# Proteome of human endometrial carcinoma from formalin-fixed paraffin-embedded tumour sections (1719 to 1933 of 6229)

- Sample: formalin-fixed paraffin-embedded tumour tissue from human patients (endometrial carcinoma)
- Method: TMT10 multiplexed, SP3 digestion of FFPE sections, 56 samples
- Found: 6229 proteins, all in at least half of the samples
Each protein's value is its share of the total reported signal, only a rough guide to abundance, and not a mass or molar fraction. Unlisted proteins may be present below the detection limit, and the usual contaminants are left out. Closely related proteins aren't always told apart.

| gene | name | amount (ppm) |
| --- | --- | --- |
| PQBP1 | Polyglutamine-binding protein 1 | 130 |
| PRKAG1 | 5'-AMP-activated protein kinase subunit gamma-1 | 130 |
| SERPINB9 | Serpin B9 | 130 |
| TRIM47 | E3 ubiquitin-protein ligase TRIM47 | 130 |
| AOC3 | Amine oxidase [copper-containing] 3 | 130 |
| COPG2 | Coatomer subunit gamma-2 | 130 |
| PSAP | Prosaposin | 130 |
| RPL35 | Large ribosomal subunit protein uL29 | 130 |
| AEBP1 | Adipocyte enhancer-binding protein 1 | 130 |
| PPID | Peptidyl-prolyl cis-trans isomerase D | 130 |
| UQCRB | Cytochrome b-c1 complex subunit 7 | 130 |
| RBBP4 | Histone-binding protein RBBP4 | 130 |
| FIP1L1 | Pre-mRNA 3'-end-processing factor FIP1 | 130 |
| ARF5 | ADP-ribosylation factor 5 | 130 |
| ASPSCR1 | Tether containing UBX domain for GLUT4 | 130 |
| PPP2R5D | Serine/threonine-protein phosphatase 2A 56 kDa regulatory subunit delta isoform | 130 |
| GBF1 | Golgi-specific brefeldin A-resistance guanine nucleotide exchange factor 1 | 130 |
| GATAD2B | Transcriptional repressor p66-beta | 130 |
| TSG101 | Tumor susceptibility gene 101 protein | 130 |
| H6PD | GDH/6PGL endoplasmic bifunctional protein | 130 |
| PACS1 | Phosphofurin acidic cluster sorting protein 1 | 130 |
| EML2 | Echinoderm microtubule-associated protein-like 2 | 130 |
| F11R | Junctional adhesion molecule A | 130 |
| PPP2R2A | Serine/threonine-protein phosphatase 2A 55 kDa regulatory subunit B alpha isoform | 130 |
| MTHFD1L | Monofunctional C1-tetrahydrofolate synthase, mitochondrial | 130 |
| LYZ | Lysozyme C | 130 |
| TCERG1 | Transcription elongation regulator 1 | 130 |
| HM13 | Signal peptide peptidase | 130 |
| PTGES3 | Prostaglandin E synthase 3 | 130 |
| NUP54 | Nucleoporin p54 | 130 |
| RAB5B | Ras-related protein Rab-5B | 130 |
| DOCK7 | Dedicator of cytokinesis protein 7 | 130 |
| C1S | Complement C1s subcomponent | 130 |
| NDUFA7 | NADH dehydrogenase [ubiquinone] 1 alpha subcomplex subunit 7 | 130 |
| RANBP1 | Ran-specific GTPase-activating protein | 130 |
| ARF3 | ADP-ribosylation factor 3 | 130 |
| SEC24B | Protein transport protein Sec24B | 130 |
| CBX5 | Chromobox protein homolog 5 | 130 |
| SYMPK | Symplekin | 130 |
| BAX | Apoptosis regulator BAX | 130 |
| GOT1 | Aspartate aminotransferase, cytoplasmic | 130 |
| CIAPIN1 | Anamorsin | 130 |
| KRAS | GTPase KRas | 130 |
| TOMM20 | Mitochondrial import receptor subunit TOM20 homolog | 130 |
| BIRC6 | Dual E2 ubiquitin-conjugating enzyme/E3 ubiquitin-protein ligase BIRC6 | 130 |
| ARPC3 | Actin-related protein 2/3 complex subunit 3 | 130 |
| CWC15 | Spliceosome-associated protein CWC15 homolog | 130 |
| GRHPR | Glyoxylate reductase/hydroxypyruvate reductase | 130 |
| PYCR1 | Pyrroline-5-carboxylate reductase 1, mitochondrial | 130 |
| STK10 | Serine/threonine-protein kinase 10 | 130 |
| WRNIP1 | ATPase WRNIP1 | 130 |
| LMAN2 | Vesicular integral-membrane protein VIP36 | 130 |
| MDK | Midkine | 130 |
| OLFML3 | Olfactomedin-like protein 3 | 130 |
| NDUFA10 | NADH dehydrogenase [ubiquinone] 1 alpha subcomplex subunit 10, mitochondrial | 130 |
| RMDN3 | Regulator of microtubule dynamics protein 3 | 130 |
| C4BPA | C4b-binding protein alpha chain | 130 |
| TRMT10C | tRNA methyltransferase 10 homolog C | 130 |
| PPIH | Peptidyl-prolyl cis-trans isomerase H | 130 |
| GLO1 | Lactoylglutathione lyase | 130 |
| ENO2 | Gamma-enolase | 130 |
| SUMO3 | Small ubiquitin-related modifier 3 | 130 |
| GALK1 | Galactokinase | 130 |
| AMBP | Protein AMBP | 130 |
| C5 | Complement C5 | 130 |
| LBR | Delta(14)-sterol reductase LBR | 130 |
| MRI1 | Methylthioribose-1-phosphate isomerase | 130 |
| RFTN1 | Raftlin | 130 |
| ETHE1 | Persulfide dioxygenase ETHE1, mitochondrial | 130 |
| EHBP1 | EH domain-binding protein 1 | 130 |
| MAGOHB | Protein mago nashi homolog 2 | 130 |
| CARMIL1 | F-actin-uncapping protein LRRC16A | 130 |
| TOMM34 | Mitochondrial import receptor subunit TOM34 | 130 |
| NUP50 | Nuclear pore complex protein Nup50 | 130 |
| ARHGEF7 | Rho guanine nucleotide exchange factor 7 | 130 |
| ZFYVE16 | Zinc finger FYVE domain-containing protein 16 | 130 |
| PPP1R18 | Phostensin | 130 |
| SKIC2 | Superkiller complex protein 2 | 130 |
| RRP1 | Ribosomal RNA processing protein 1 homolog A | 130 |
| LARP4B | La-related protein 4B | 130 |
| RPL37A | Large ribosomal subunit protein eL43 | 130 |
| CUL2 | Cullin-2 | 130 |
| UBE2V2 | Ubiquitin-conjugating enzyme E2 variant 2 | 130 |
| PARP4 | Protein mono-ADP-ribosyltransferase PARP4 | 130 |
| COX4I1 | Cytochrome c oxidase subunit 4 isoform 1, mitochondrial | 130 |
| DNAJC1 | DnaJ homolog subfamily C member 1 | 130 |
| PHYKPL | 5-phosphohydroxy-L-lysine phospho-lyase | 130 |
| NIPBL | Nipped-B-like protein | 130 |
| SPON1 | Spondin-1 | 130 |
| CRMP1 | Dihydropyrimidinase-related protein 1 | 130 |
| FNDC3A | Fibronectin type-III domain-containing protein 3A | 130 |
| GIT2 | ARF GTPase-activating protein GIT2 | 130 |
| MMP9 | Matrix metalloproteinase-9 | 130 |
| MEPCE | 7SK snRNA methylphosphate capping enzyme | 130 |
| ACSL1 | Long-chain-fatty-acid--CoA ligase 1 | 120 |
| RAB18 | Ras-related protein Rab-18 | 120 |
| ASCC3 | Activating signal cointegrator 1 complex subunit 3 | 120 |
| ACAP2 | Arf-GAP with coiled-coil, ANK repeat and PH domain-containing protein 2 | 120 |
| NUP205 | Nuclear pore complex protein Nup205 | 120 |
| DIS3 | Exosome complex exonuclease RRP44 | 120 |
| CSTF3 | Cleavage stimulation factor subunit 3 | 120 |
| SGPL1 | Sphingosine-1-phosphate lyase 1 | 120 |
| CLPB | Mitochondrial disaggregase | 120 |
| TIMM44 | Mitochondrial import inner membrane translocase subunit TIM44 | 120 |
| ALDH1A2 | Retinal dehydrogenase 2 | 120 |
| GSDMD | Gasdermin-D | 120 |
| CDK5RAP3 | CDK5 regulatory subunit-associated protein 3 | 120 |
| TOP2A | DNA topoisomerase 2-alpha | 120 |
| VPS18 | Vacuolar protein sorting-associated protein 18 homolog | 120 |
| PNP | Purine nucleoside phosphorylase | 120 |
| ASMTL | Probable bifunctional dTTP/UTP pyrophosphatase/methyltransferase protein | 120 |
| OGA | Protein O-GlcNAcase | 120 |
| MATN2 | Matrilin-2 | 120 |
| AGK | Acylglycerol kinase, mitochondrial | 120 |
| PPP1R9B | Neurabin-2 | 120 |
| AKR1C3 | Aldo-keto reductase family 1 member C3 | 120 |
| PLOD3 | Multifunctional procollagen lysine hydroxylase and glycosyltransferase LH3 | 120 |
| TBC1D5 | TBC1 domain family member 5 | 120 |
| TBL2 | Transducin beta-like protein 2 | 120 |
| SNRNP40 | U5 small nuclear ribonucleoprotein 40 kDa protein | 120 |
| LZTFL1 | Leucine zipper transcription factor-like protein 1 | 120 |
| APMAP | Adipocyte plasma membrane-associated protein | 120 |
| PSMD6 | 26S proteasome non-ATPase regulatory subunit 6 | 120 |
| SLAIN2 | SLAIN motif-containing protein 2 | 120 |
| OXSR1 | Serine/threonine-protein kinase OSR1 | 120 |
| PKN2 | Serine/threonine-protein kinase N2 | 120 |
| RDH14 | Retinol dehydrogenase 14 | 120 |
| REEP5 | Receptor expression-enhancing protein 5 | 120 |
| SCRN1 | Secernin-1 | 120 |
| PPP1R8 | Nuclear inhibitor of protein phosphatase 1 | 120 |
| MANF | Mesencephalic astrocyte-derived neurotrophic factor | 120 |
| NUDT5 | ADP-sugar pyrophosphatase | 120 |
| KDM1A | Lysine-specific histone demethylase 1A | 120 |
| ARHGEF17 | Rho guanine nucleotide exchange factor 17 | 120 |
| GIMAP4 | GTPase IMAP family member 4 | 120 |
| EXOC8 | Exocyst complex component 8 | 120 |
| WIPF2 | WAS/WASL-interacting protein family member 2 | 120 |
| GMPPA | Mannose-1-phosphate guanylyltransferase regulatory subunit alpha | 120 |
| FERMT3 | Fermitin family homolog 3 | 120 |
| SUGP2 | SURP and G-patch domain-containing protein 2 | 120 |
| QDPR | Dihydropteridine reductase | 120 |
| PREB | Guanine nucleotide-exchange factor SEC12 | 120 |
| AFAP1L2 | Actin filament-associated protein 1-like 2 | 120 |
| DST | Dystonin | 120 |
| NHERF2 | Na(+)/H(+) exchange regulatory cofactor NHE-RF2 | 120 |
| EIF2B4 | Translation initiation factor eIF2B subunit delta | 120 |
| GALM | Galactose mutarotase | 120 |
| EP400 | E1A-binding protein p400 | 120 |
| SEPHS1 | Selenide, water dikinase 1 | 120 |
| PC | Pyruvate carboxylase, mitochondrial | 120 |
| GCLC | Glutamate--cysteine ligase catalytic subunit | 120 |
| ARHGEF12 | Rho guanine nucleotide exchange factor 12 | 120 |
| GEMIN5 | Gem-associated protein 5 | 120 |
| AP3D1 | AP-3 complex subunit delta-1 | 120 |
| CHTOP | Chromatin target of PRMT1 protein | 120 |
| IPO9 | Importin-9 | 120 |
| S100A9 | Protein S100-A9 | 120 |
| ATP6V1H | V-type proton ATPase subunit H | 120 |
| SERPIND1 | Heparin cofactor 2 | 120 |
| ARMC1 | Armadillo repeat-containing protein 1 | 120 |
| MRC2 | C-type mannose receptor 2 | 120 |
| DHX29 | ATP-dependent RNA helicase DHX29 | 120 |
| PRCC | Proline-rich protein PRCC | 120 |
| DGKA | Diacylglycerol kinase alpha | 120 |
| SBDS | Ribosome maturation protein SBDS | 120 |
| NCBP3 | Nuclear cap-binding protein subunit 3 | 120 |
| LAMA1 | Laminin subunit alpha-1 | 120 |
| MRPS22 | Small ribosomal subunit protein mS22 | 120 |
| SLC12A2 | Solute carrier family 12 member 2 | 120 |
| PFKM | ATP-dependent 6-phosphofructokinase, muscle type | 120 |
| SLC25A12 | Electrogenic aspartate/glutamate antiporter SLC25A12, mitochondrial | 120 |
| POP1 | Ribonucleases P/MRP protein subunit POP1 | 120 |
| ATL3 | Atlastin-3 | 120 |
| MBNL1 | Muscleblind-like protein 1 | 120 |
| ABCF3 | ATP-binding cassette sub-family F member 3 | 120 |
| PFDN2 | Prefoldin subunit 2 | 120 |
| TPM3 | Tropomyosin alpha-3 chain | 120 |
| MTOR | Serine/threonine-protein kinase mTOR | 120 |
| RAB23 | Ras-related protein Rab-23 | 120 |
| RAB3GAP1 | Rab3 GTPase-activating protein catalytic subunit | 120 |
| RTKN | Rhotekin | 120 |
| DCTN4 | Dynactin subunit 4 | 120 |
| DHX38 | Pre-mRNA-splicing factor ATP-dependent RNA helicase PRP16 | 120 |
| LRRFIP2 | Leucine-rich repeat flightless-interacting protein 2 | 120 |
| ANK1 | Ankyrin-1 | 120 |
| BCAR1 | Breast cancer anti-estrogen resistance protein 1 | 120 |
| SCYL1 | N-terminal kinase-like protein | 120 |
| MAP1A | Microtubule-associated protein 1A | 120 |
| ERBB2 | Receptor tyrosine-protein kinase erbB-2 | 120 |
| GLUL | Glutamine synthetase | 120 |
| TAP1 | Antigen peptide transporter 1 | 120 |
| MUC1 | Mucin-1 | 120 |
| TTC1 | Tetratricopeptide repeat protein 1 | 120 |
| EFL1 | Elongation factor-like GTPase 1 | 120 |
| CTSS | Cathepsin S | 120 |
| PTPRC | Receptor-type tyrosine-protein phosphatase C | 120 |
| MNDA | Myeloid cell nuclear differentiation antigen | 120 |
| PELP1 | Proline-, glutamic acid- and leucine-rich protein 1 | 120 |
| NBN | Nibrin | 120 |
| SCARB2 | Lysosome membrane protein 2 | 120 |
| HDAC2 | Histone deacetylase 2 | 120 |
| PICALM | Phosphatidylinositol-binding clathrin assembly protein | 120 |
| SPEN | Msx2-interacting protein | 120 |
| ANKRD17 | Ankyrin repeat domain-containing protein 17 | 120 |
| EPB41L1 | Band 4.1-like protein 1 | 120 |
| PCYT2 | Ethanolamine-phosphate cytidylyltransferase | 120 |
| QPRT | Nicotinate-nucleotide pyrophosphorylase [carboxylating] | 120 |
| OCIAD2 | OCIA domain-containing protein 2 | 120 |
| CDK11B | Cyclin-dependent kinase 11B | 120 |
| CPD | Carboxypeptidase D | 120 |
| SSR4 | Translocon-associated protein subunit delta | 120 |
| COL15A1 | Collagen alpha-1(XV) chain | 120 |
| SYK | Tyrosine-protein kinase SYK | 120 |
| MYEF2 | Myelin expression factor 2 | 120 |
| IKBIP | Inhibitor of nuclear factor kappa-B kinase-interacting protein | 120 |